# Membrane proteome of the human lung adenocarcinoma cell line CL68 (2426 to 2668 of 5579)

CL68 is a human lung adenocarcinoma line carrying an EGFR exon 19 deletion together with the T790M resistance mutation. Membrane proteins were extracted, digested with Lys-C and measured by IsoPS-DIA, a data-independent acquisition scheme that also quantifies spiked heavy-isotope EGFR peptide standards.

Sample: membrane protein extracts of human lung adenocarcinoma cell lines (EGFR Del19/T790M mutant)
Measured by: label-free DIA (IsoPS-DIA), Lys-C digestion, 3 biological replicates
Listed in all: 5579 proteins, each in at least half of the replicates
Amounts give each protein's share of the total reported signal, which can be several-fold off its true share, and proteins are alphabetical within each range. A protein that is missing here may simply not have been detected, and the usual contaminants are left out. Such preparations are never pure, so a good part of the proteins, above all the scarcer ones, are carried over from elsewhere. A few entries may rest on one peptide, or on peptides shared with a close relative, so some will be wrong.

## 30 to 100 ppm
GPI alpha-1,4-mannosyltransferase I, catalytic subunit (PIGM) [Q9H3S5]: known location: endoplasmic reticulum.

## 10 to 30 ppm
Alanine--tRNA ligase, cytoplasmic (AARS1) [P49588]: known location: cytoplasm and nucleus; Isobutyryl-CoA dehydrogenase, mitochondrial (ACAD8) [Q9UKU7]: known location: mitochondrion; Acyl-coenzyme A thioesterase 13 (ACOT13) [Q9NPJ3]: known location: cytoplasm and cytosol; Acetyl-coenzyme A synthetase 2-like, mitochondrial (ACSS1) [Q9NUB1]: known location: mitochondrion; Acyl-CoA synthetase short-chain family member 3, mitochondrial (ACSS3) [Q9H6R3]: known location: mitochondrion; Beta-actin-like protein 2 (ACTBL2) [Q562R1]: known location: cytoplasm and cytoskeleton; Disintegrin and metalloproteinase domain-containing protein 15 (ADAM15) [Q13444]: known location: endomembrane system and cell junction; Adenylate cyclase type 3 (ADCY3) [O60266]: known location: cell membrane and cytoplasm; Adenylate cyclase type 9 (ADCY9) [O60503]: known location: cell membrane; Anterior gradient protein 3 (AGR3) [Q8TD06]: known location: endoplasmic reticulum; Aryl hydrocarbon receptor (AHR) [P35869]: known location: cytoplasm and nucleus; Mitochondrial 10-formyltetrahydrofolate dehydrogenase (ALDH1L2) [Q3SY69]: known location: mitochondrion; AP-1 complex subunit mu-1 (AP1M1) [Q9BXS5]: known location: Golgi and cytoplasmic vesicle; AP-1 complex subunit mu-2 (AP1M2) [Q9Y6Q5]: known location: Golgi and cytoplasmic vesicle; AP-1 complex subunit sigma-1A (AP1S1) [P61966]: known location: Golgi and cytoplasmic vesicle membrane; AP-3 complex subunit beta-1 (AP3B1) [O00203]: known location: cytoplasmic vesicle and clathrin-coated vesicle membrane; DNA dC->dU-editing enzyme APOBEC-3C (APOBEC3C) [Q9NRW3]: known location: nucleus and cytoplasm; Apolipoprotein L2 (APOL2) [Q9BQE5]: known location: cytoplasm; Apoptosis-resistant E3 ubiquitin protein ligase 1 (AREL1) [O15033]; Brefeldin A-inhibited guanine nucleotide-exchange protein 3 (ARFGEF3) [Q5TH69]: known location: cytoplasm and cytoplasmic vesicle.
Actin-related protein 2/3 complex subunit 5 (ARPC5) [O15511]: known location: cytoplasm and cytoskeleton; Activating signal cointegrator 1 complex subunit 3 (ASCC3) [Q8N3C0]: known location: nucleus and cytoplasm; Sodium/potassium-transporting ATPase subunit alpha-3 (ATP1A3) [P13637]: known location: cell membrane; V-type proton ATPase subunit C 1 (ATP6V1C1) [P21283]: known location: cytoplasmic vesicle and secretory vesicle; V-type proton ATPase subunit H (ATP6V1H) [Q9UI12]: known location: cytoplasmic vesicle and clathrin-coated vesicle membrane; ATP synthase subunit C lysine N-methyltransferase (ATPSCKMT) [Q6P4H8]: known location: mitochondrion; Tyrosine-protein kinase receptor UFO (AXL) [P30530]: known location: cell membrane; Beta-1,4-glucuronyltransferase 1 (B4GAT1) [O43505]: known location: Golgi; BICD family-like cargo adapter 2 (BICDL2) [A1A5D9]; BRI3-binding protein (BRI3BP) [Q8WY22]: known location: mitochondrion; BRO1 domain-containing protein BROX (BROX) [Q5VW32]: known location: nucleus; C2 domain-containing protein 2 (C2CD2) [Q9Y426]: known location: membrane; Bombesin receptor-activated protein C6orf89 (C6orf89) [Q6UWU4]: known location: Golgi and midbody; Calcium channel flower homolog (CACFD1) [Q9UGQ2]: known location: cell membrane and cytoplasmic vesicle; Macrophage-capping protein (CAPG) [P40121]: known location: nucleus and cytoplasm; Coiled-coil domain-containing protein 93 (CCDC93) [Q567U6]: known location: early endosome; Tumor necrosis factor receptor superfamily member 5 (CD40) [P25942]: known location: cell membrane and secreted; Serine/threonine-protein kinase MRCK beta (CDC42BPB) [Q9Y5S2]: known location: cytoplasm and cell membrane; Cyclin-dependent kinase 11B (CDK11B) [P21127]: known location: cytoplasm and nucleus; Centrin-1 (CETN1) [Q12798]: known location: cytoplasm and cytoskeleton.
Cilia- and flagella-associated protein 20 (CFAP20) [Q9Y6A4]: known location: nucleus and cytoplasm; MICOS complex subunit MIC25 (CHCHD6) [Q9BRQ6]: known location: mitochondrion; Charged multivesicular body protein 5 (CHMP5) [Q9NZZ3]: known location: cytoplasm and cytosol; Carbohydrate sulfotransferase 12 (CHST12) [Q9NRB3]: known location: Golgi; Calcium-activated chloride channel regulator 2 (CLCA2) [Q9UQC9]: known location: cell membrane and basal cell membrane; H(+)/Cl(-) exchange transporter 6 (CLCN6) [P51797]: known location: late endosome membrane; Claudin-12 (CLDN12) [P56749]: known location: cell junction and tight junction; Calsyntenin-1 (CLSTN1) [O94985]: known location: postsynaptic cell membrane and endoplasmic reticulum; Contactin-1 (CNTN1) [Q12860]: known location: cell membrane; Collagen alpha-1(XVII) chain (COL17A1) [Q9UMD9]: known location: cell junction and hemidesmosome; COP9 signalosome complex subunit 6 (COPS6) [Q7L5N1]: known location: nucleus and cytoplasm; 4-hydroxybenzoate polyprenyltransferase, mitochondrial (COQ2) [Q96H96]: known location: mitochondrion; Heme A synthase COX15 (COX15) [Q7KZN9]: known location: mitochondrion; Cytochrome c oxidase subunit 6A1, mitochondrial (COX6A1) [P12074]: known location: mitochondrion; Copine-1 (CPNE1) [Q99829]: known location: nucleus and cytoplasm; Cold shock domain-containing protein E1 (CSDE1) [O75534]: known location: cytoplasm and stress granule; Cystatin-B (CSTB) [P04080]: known location: cytoplasm and nucleus; Lysosomal membrane ascorbate-dependent ferrireductase CYB561A3 (CYB561A3) [Q8NBI2]: known location: late endosome membrane and lysosome; Cytochrome b-245 chaperone 1 (CYBC1) [Q9BQA9]: known location: endoplasmic reticulum; Cytochrome P450 2U1 (CYP2U1) [Q7Z449]: known location: endoplasmic reticulum and microsome membrane.
Cytochrome P450 4X1 (CYP4X1) [Q8N118]: known location: endoplasmic reticulum and microsome membrane; Disabled homolog 2 (DAB2) [P98082]: known location: cytoplasm and cytoplasmic vesicle; Drebrin-like protein (DBNL) [Q9UJU6]: known location: cytoplasm and cytoskeleton; Lipoamide acyltransferase component of branched-chain alpha-keto acid dehydrogenase complex, mitochondrial (DBT) [P11182]: known location: mitochondrion; Probable ATP-dependent RNA helicase DDX28 (DDX28) [Q9NUL7]: known location: nucleus and mitochondrion; Probable ATP-dependent RNA helicase DDX60 (DDX60) [Q8IY21]: known location: cytoplasm; Derlin-3 (DERL3) [Q96Q80]: known location: endoplasmic reticulum; Disco-interacting protein 2 homolog B (DIP2B) [Q9P265]: known location: cell projection and dendrite; DnaJ homolog subfamily A member 2 (DNAJA2) [O60884]: known location: membrane; DnaJ homolog subfamily C member 3 (DNAJC3) [Q13217]: known location: endoplasmic reticulum; Dynamin-3 (DNM3) [Q9UQ16]: known location: cytoplasm and cytoskeleton; Protein DOP1B (DOP1B) [Q9Y3R5]: known location: early endosome membrane and Golgi; Destrin (DSTN) [P60981]; Cytoplasmic dynein 1 light intermediate chain 1 (DYNC1LI1) [Q9Y6G9]: known location: cytoplasm and chromosome; EF-hand calcium-binding domain-containing protein 13 (EFCAB13) [Q8IY85]; Eukaryotic translation initiation factor 2 subunit 1 (EIF2S1) [P05198]: known location: cytoplasm and stress granule; Eukaryotic translation initiation factor 2 subunit 3 (EIF2S3) [P41091]: known location: cytoplasm and cytosol; Elongin-B (ELOB) [Q15370]: known location: nucleus; Exonuclease 3'-5' domain-containing protein 2 (EXD2) [Q9NVH0]: known location: mitochondrion and nucleus; Exocyst complex component 2 (EXOC2) [Q96KP1]: known location: midbody and midbody ring.
Exocyst complex component 7 (EXOC7) [Q9UPT5]: known location: cytoplasm and cytosol; Fanconi anemia group I protein (FANCI) [Q9NVI1]: known location: nucleus and cytoplasm; Phenylalanine--tRNA ligase alpha subunit (FARSA) [Q9Y285]: known location: cytoplasm; Ubiquitin-like FUBI-ribosomal protein eS30 fusion protein (FAU) [P62861]: known location: cytoplasm and nucleus; Acidic fibroblast growth factor intracellular-binding protein (FIBP) [O43427]: known location: nucleus and endomembrane system; Peptidyl-prolyl cis-trans isomerase FKBP4 (FKBP4) [Q02790]: known location: cytoplasm and cytosol; Peptidyl-prolyl cis-trans isomerase FKBP9 (FKBP9) [O95302]: known location: endoplasmic reticulum; Formin-like protein 2 (FMNL2) [Q96PY5]: known location: cytoplasm; Fructosamine-3-kinase (FN3K) [Q9H479]; Formin-binding protein 1-like (FNBP1L) [Q5T0N5]: known location: cytoplasm and cytoskeleton; Far upstream element-binding protein 1 (FUBP1) [Q96AE4]: known location: nucleus; 3-galactosyl-N-acetylglucosaminide 4-alpha-L-fucosyltransferase FUT3 (FUT3/FUT5) [P21217]: known location: Golgi; Vitamin K-dependent gamma-carboxylase (GGCX) [P38435]: known location: endoplasmic reticulum; Glycoprotein integral membrane protein 1 (GINM1) [Q9NU53]: known location: membrane; PDZ domain-containing protein GIPC1 (GIPC1) [O14908]: known location: cytoplasm and membrane; Golgin subfamily A member 7B (GOLGA7B) [Q2TAP0]: known location: cell membrane and Golgi; Glycerol-3-phosphate acyltransferase 1, mitochondrial (GPAM) [Q9HCL2]: known location: mitochondrion; Glypican-4 (GPC4) [O75487]: known location: cell membrane and secreted; Integral membrane protein GPR180 (GPR180) [Q86V85]: known location: membrane; Protein Aster-B (GRAMD1B) [Q3KR37]: known location: endoplasmic reticulum and cell membrane.
Glutathione reductase, mitochondrial (GSR) [P00390]: known location: mitochondrion and cytoplasm; GTP-binding protein 10 (GTPBP10) [A4D1E9]: known location: nucleus and nucleolus; Host cell factor 1 (HCFC1) [P51610]: known location: cytoplasm and nucleus; Histone deacetylase 1 (HDAC1) [Q13547]: known location: nucleus; Huntingtin-interacting protein 1 (HIP1) [O00291]: known location: cytoplasm and nucleus; Heparan-sulfate 6-O-sulfotransferase 2 (HS6ST2) [Q96MM7]: known location: membrane; Insulin-degrading enzyme (IDE) [P14735]: known location: cytoplasm and cytosol; Isopentenyl-diphosphate Delta-isomerase 1 (IDI1) [Q13907]: known location: peroxisome; Interferon gamma receptor 1 (IFNGR1) [P15260]: known location: cell membrane; Inosine-5'-monophosphate dehydrogenase 2 (IMPDH2) [P12268]: known location: cytoplasm and nucleus; Importin-8 (IPO8) [O15397]: known location: cytoplasm and nucleus; Isochorismatase domain-containing protein 2 (ISOC2) [Q96AB3]: known location: cytoplasm and nucleus; E3 ubiquitin-protein ligase Itchy homolog (ITCH) [Q96J02]: known location: cell membrane and cytoplasm; Integrin beta-2 (ITGB2) [P05107]: known location: cell membrane and membrane raft; Uncharacterized protein KIAA0040 (KIAA0040) [Q15053]: known location: membrane; Uncharacterized protein KIAA1671 (KIAA1671) [Q9BY89]; Kinesin-like protein KIF22 (KIF22) [Q14807]: known location: nucleus and cytoplasm; L-2-hydroxyglutarate dehydrogenase, mitochondrial (L2HGDH) [Q9H9P8]: known location: mitochondrion; Xylosyl- and glucuronyltransferase LARGE1 (LARGE1) [O95461]: known location: Golgi; La-related protein 7 (LARP7) [Q4G0J3]: known location: nucleus and nucleoplasm.
Leucine--tRNA ligase, mitochondrial (LARS2) [Q15031]: known location: mitochondrion; LIM and SH3 domain protein 1 (LASP1) [Q14847]: known location: cytoplasm and cell cortex; Tyrosine-protein kinase Lck (LCK) [P06239]: known location: cell membrane and cytoplasm; Leucine-rich repeat-containing protein 1 (LRRC1) [Q9BTT6]: known location: cytoplasm and membrane; Melanoma-associated antigen D2 (MAGED2) [Q9UNF1]; Microtubule-associated protein 1 light chain 3 alpha (MAP1LC3A) [Q9H492]: known location: cytoplasmic vesicle and autophagosome membrane; Mucolipin-3 (MCOLN3) [Q8TDD5]: known location: cell membrane and early endosome membrane; Multiple C2 and transmembrane domain-containing protein 1 (MCTP1) [Q6DN14]: known location: cytoplasmic vesicle and secretory vesicle; Multiple epidermal growth factor-like domains protein 9 (MEGF9) [Q9H1U4]: known location: membrane; Hippocampus abundant transcript-like protein 1 (MFSD14B) [Q5SR56]: known location: membrane; Major facilitator superfamily domain-containing protein 8 (MFSD8) [Q8NHS3]: known location: endosome membrane and lysosome; Alpha-1,3-mannosyl-glycoprotein 4-beta-N-acetylglucosaminyltransferase A (MGAT4A) [Q9UM21]: known location: Golgi and secreted; E3 ubiquitin-protein ligase MGRN1 (MGRN1) [O60291]: known location: early endosome and cytoplasm; MOB kinase activator 1B (MOB1B/MOB1A) [Q7L9L4]: known location: cytoplasm and nucleus; 3-mercaptopyruvate sulfurtransferase (MPST) [P25325]: known location: cytoplasm and mitochondrion; Small ribosomal subunit protein uS10m (MRPS10) [P82664]: known location: mitochondrion; Large ribosomal subunit protein mL66 (MRPS18A) [Q9NVS2]: known location: mitochondrion; Translation initiation factor IF-3, mitochondrial (MTIF3) [Q9H2K0]: known location: mitochondrion; Myosin-14 (MYH14) [Q7Z406]; Asparagine--tRNA ligase, cytoplasmic (NARS1) [O43776]: known location: cytoplasm.
NBAS subunit of NRZ tethering complex (NBAS) [A2RRP1]: known location: cytoplasm and endoplasmic reticulum; Next to BRCA1 gene 1 protein (NBR1) [Q14596]: known location: cytoplasm and cytoplasmic vesicle; Bifunctional heparan sulfate N-deacetylase/N-sulfotransferase 2 (NDST2) [P52849]: known location: Golgi; NADH dehydrogenase [ubiquinone] flavoprotein 1, mitochondrial (NDUFV1) [P49821]: known location: mitochondrion; E3 ubiquitin-protein ligase NEDD4-like (NEDD4L) [Q96PU5]: known location: cytoplasm and Golgi; NHS-like protein 3 (NHSL3) [Q9P206]; NLR family member X1 (NLRX1) [Q86UT6]: known location: mitochondrion; Non-POU domain-containing octamer-binding protein (NONO) [Q15233]: known location: nucleus and nucleolus; Ribosome biogenesis protein NOP53 (NOP53) [Q9NZM5]: known location: nucleus and nucleolus; NPC intracellular cholesterol transporter 2 (NPC2) [P61916]: known location: secreted and endoplasmic reticulum; 5'-nucleotidase domain-containing protein 2 (NT5DC2) [Q9H857]: known location: cytoplasm; Overexpressed in colon carcinoma 1 protein (OCC1) [Q8TAD7]; ORM1-like protein 3 (ORMDL3) [Q8N138]: known location: endoplasmic reticulum; Bifunctional 3'-phosphoadenosine 5'-phosphosulfate synthase 1 (PAPSS1) [O43252]; Parkinson disease protein 7 (PARK7) [Q99497]: known location: cell membrane and cytoplasm; Protein mono-ADP-ribosyltransferase PARP16 (PARP16) [Q8N5Y8]: known location: endoplasmic reticulum; Protein mono-ADP-ribosyltransferase PARP9 (PARP9) [Q8IXQ6]: known location: cytoplasm and cytosol; [Pyruvate dehydrogenase (acetyl-transferring)] kinase isozyme 3, mitochondrial (PDK3) [Q15120]: known location: mitochondrion; PDZ and LIM domain protein 1 (PDLIM1) [O00151]: known location: cytoplasm and cytoskeleton; Sister chromatid cohesion protein PDS5 homolog B (PDS5B) [Q9NTI5]: known location: nucleus.
Phosphatidylinositol N-acetylglucosaminyltransferase subunit C (PIGC) [Q92535]: known location: endoplasmic reticulum; Polymeric immunoglobulin receptor (PIGR) [P01833]: known location: cell membrane and secreted; Putative PIP5K1A and PSMD4-like protein (PIPSL) [A2A3N6]: known location: cytoplasm; Perilipin-3 (PLIN3) [O60664]: known location: lipid droplet and endosome membrane; Protein O-glucosyltransferase 3 (POGLUT3) [Q7Z4H8]: known location: endoplasmic reticulum; Suppressor of SWI4 1 homolog (PPAN) [Q9NQ55]: known location: nucleus and nucleolus; Peroxiredoxin-2 (PRDX2) [P32119]: known location: cytoplasm; Peroxiredoxin-6 (PRDX6) [P30041]: known location: cytoplasm and lysosome; Prostasin (PRSS8) [Q16651]: known location: cell membrane and secreted; Proteasome subunit alpha type-4 (PSMA4) [P25789]: known location: cytoplasm and nucleus; 26S proteasome non-ATPase regulatory subunit 13 (PSMD13) [Q9UNM6]; 26S proteasome non-ATPase regulatory subunit 4 (PSMD4) [P55036]; Dihydropteridine reductase (QDPR) [P09417]; Ras-related protein Rab-19 (RAB19) [A4D1S5]: known location: cell membrane; Rab3 GTPase-activating protein catalytic subunit (RAB3GAP1) [Q15042]: known location: cytoplasm and endoplasmic reticulum; Ras-related protein Rab-7b (RAB7B) [Q96AH8]: known location: late endosome and lysosome; UV excision repair protein RAD23 homolog B (RAD23B) [P54727]: known location: nucleus and cytoplasm; Replication factor C subunit 3 (RFC3) [P40938]: known location: nucleus; Inactive rhomboid protein 1 (RHBDF1) [Q96CC6]: known location: endoplasmic reticulum and Golgi; Telomere-associated protein RIF1 (RIF1) [Q5UIP0]: known location: nucleus and chromosome.
RAD50-interacting protein 1 (RINT1) [Q6NUQ1]: known location: cytoplasm and endoplasmic reticulum; Large ribosomal subunit protein eL38 (RPL38) [P63173]: known location: cytoplasm; Large ribosomal subunit protein eL39 (RPL39/RPL39P5) [P62891]: known location: cytoplasm; RRP12-like protein (RRP12) [Q5JTH9]: known location: nucleus and nucleolus; RNA 3'-terminal phosphate cyclase (RTCA) [O00442]: known location: nucleus and nucleoplasm; Ribitol-5-phosphate xylosyltransferase 1 (RXYLT1) [Q9Y2B1]: known location: Golgi; Deoxynucleoside triphosphate triphosphohydrolase SAMHD1 (SAMHD1) [Q9Y3Z3]: known location: nucleus and chromosome; Solute carrier family 12 member 9 (SLC12A9) [Q9BXP2]: known location: cell membrane and lysosome; Monocarboxylate transporter 8 (SLC16A2) [P36021]: known location: cell membrane and apical cell membrane; Solute carrier family 25 member 44 (SLC25A44) [Q96H78]: known location: mitochondrion; Mitochondrial outer membrane protein SLC25A46 (SLC25A46) [Q96AG3]: known location: mitochondrion; Mitochondrial nicotinamide adenine dinucleotide transporter SLC25A52 (SLC25A52/SLC25A51) [Q3SY17]: known location: mitochondrion; Equilibrative nucleoside transporter 2 (SLC29A2) [Q14542]: known location: apical cell membrane and basolateral cell membrane; Zinc transporter 7 (SLC30A7) [Q8NEW0]: known location: Golgi and cytoplasmic vesicle; Proton-coupled amino acid transporter 1 (SLC36A1) [Q7Z2H8]: known location: cell membrane and apical cell membrane; Sodium-coupled neutral amino acid transporter 3 (SLC38A3) [Q99624]: known location: cell membrane and basolateral cell membrane; Zinc transporter ZIP9 (SLC39A9) [Q9NUM3]: known location: Golgi and cell membrane; Lysosomal proton-coupled steroid conjugate and bile acid symporter SLC46A3 (SLC46A3) [Q7Z3Q1]: known location: lysosome; Sodium/hydrogen exchanger 4 (SLC9A4/SLC9A2) [Q6AI14]: known location: basolateral cell membrane and apical cell membrane; Sodium/hydrogen exchanger 6 (SLC9A6) [Q92581]: known location: endosome membrane and recycling endosome membrane.
Structural maintenance of chromosomes flexible hinge domain-containing protein 1 (SMCHD1) [A6NHR9]: known location: chromosome; Protein SON (SON) [P18583]: known location: nucleus; Serine/arginine-rich splicing factor 5 (SRSF5) [Q13243]: known location: nucleus; FACT complex subunit SSRP1 (SSRP1) [Q08945]: known location: nucleus and nucleolus; Beta-galactoside alpha-2,6-sialyltransferase 1 (ST6GAL1) [P15907]: known location: Golgi and secreted; Alpha-N-acetylgalactosaminide alpha-2,6-sialyltransferase 2 (ST6GALNAC2) [Q9UJ37]: known location: Golgi; Stanniocalcin-1 (STC1) [P52823]: known location: secreted; Metalloreductase STEAP4 (STEAP4) [Q687X5]: known location: cell membrane and Golgi; Surfeit locus protein 6 (SURF6) [O75683]: known location: nucleus and nucleoplasm; Supervillin (SVIL) [O95425]: known location: cell membrane and cytoplasm; Synaptotagmin-like protein 2 (SYTL2) [Q9HCH5]: known location: cytoplasm and cell membrane; Synaptotagmin-like protein 4 (SYTL4) [Q96C24]: known location: membrane and cell membrane; Antigen peptide transporter 1 (TAP1) [Q03518]: known location: endoplasmic reticulum; Testin (TES) [Q9UGI8]: known location: cytoplasm and cell junction; TIP41-like protein (TIPRL) [O75663]: known location: cytoplasm; Transmembrane emp24 domain-containing protein 1 (TMED1) [Q13445]: known location: cell membrane and endoplasmic reticulum; Transmembrane protein 11, mitochondrial (TMEM11) [P17152]: known location: mitochondrion; Transmembrane protein 156 (TMEM156) [Q8N614]: known location: membrane; Transmembrane protein 18 (TMEM18) [Q96B42]: known location: cytoplasm and nucleus; Transmembrane protein 39B (TMEM39B) [Q9GZU3]: known location: endoplasmic reticulum.
Trimethyllysine dioxygenase, mitochondrial (TMLHE) [Q9NVH6]: known location: mitochondrion; Tensin-3 (TNS3) [Q68CZ2]: known location: cell junction and focal adhesion; Protein-tyrosine sulfotransferase 2 (TPST2) [O60704]: known location: Golgi; Triple functional domain protein (TRIO) [O75962]: known location: cytoplasm and cell projection; TSC22 domain family protein 2 (TSC22D2) [O75157]; Alpha-taxilin (TXLNA) [P40222]; Thioredoxin reductase 1, cytoplasmic (TXNRD1) [Q16881]: known location: cytoplasm and nucleus; Ubiquitin-associated and SH3 domain-containing protein A (UBASH3A) [P57075]: known location: cytoplasm and nucleus; UTP--glucose-1-phosphate uridylyltransferase (UGP2) [Q16851]: known location: cytoplasm; UL16-binding protein 1 (ULBP1) [Q9BZM6]: known location: cell membrane and endoplasmic reticulum; Vesicle-associated membrane protein 2 (VAMP2/VAMP3) [P63027]: known location: cytoplasmic vesicle and secretory vesicle; Vacuolar ATPase assembly protein VMA12 (VMA12) [Q8N511]: known location: cytoplasmic vesicle and copi-coated vesicle membrane; Vacuolar ATPase assembly protein VMA22 (VMA22) [Q96NT0]: known location: endosome and lysosome; VPS35 endosomal protein-sorting factor-like (VPS35L) [Q7Z3J2]: known location: membrane and endosome; Vacuolar protein sorting-associated protein 51 homolog (VPS51) [Q9UID3]: known location: Golgi and recycling endosome; WD repeat-containing protein 3 (WDR3) [Q9UNX4]: known location: nucleus and nucleolus; Endoplasmic reticulum membrane adapter protein XK (XK) [P51811]: known location: endoplasmic reticulum; Xylosyltransferase 1 (XYLT1) [Q86Y38]: known location: Golgi and secreted; Y-box-binding protein 1 (YBX1) [P67809]: known location: cytoplasm and nucleus; Protein YIF1B (YIF1B) [Q5BJH7]: known location: endoplasmic reticulum and Golgi.
14-3-3 protein theta (YWHAQ) [P27348]: known location: cytoplasm; Zinc finger FYVE domain-containing protein 1 (ZFYVE1) [Q9HBF4]: known location: Golgi and endoplasmic reticulum.